**carhsp1 (Calcium-regulated heat-stable protein 1) in Danio rerio**

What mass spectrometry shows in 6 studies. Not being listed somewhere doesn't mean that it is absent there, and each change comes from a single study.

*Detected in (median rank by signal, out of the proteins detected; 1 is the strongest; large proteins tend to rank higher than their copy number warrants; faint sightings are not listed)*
• endothelial cells: #820 of 2000 (1 study)
• larval trunk: #1600 of 5700 (1 study)
• embryo: #1800 of 5700 (2 studies, 1100 to 2600)
• PAC2 cells: #3200 of 6400 (1 study)

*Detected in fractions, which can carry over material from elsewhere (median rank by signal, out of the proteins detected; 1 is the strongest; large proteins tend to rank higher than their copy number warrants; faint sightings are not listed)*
• lens, cortex: #470 of 1600 (1 study)

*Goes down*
• day 14 (stationary phase) vs day 8 (exponential phase) [zebrafish PAC2 embryonic cell line cultured cells]: 1.8× (n=4)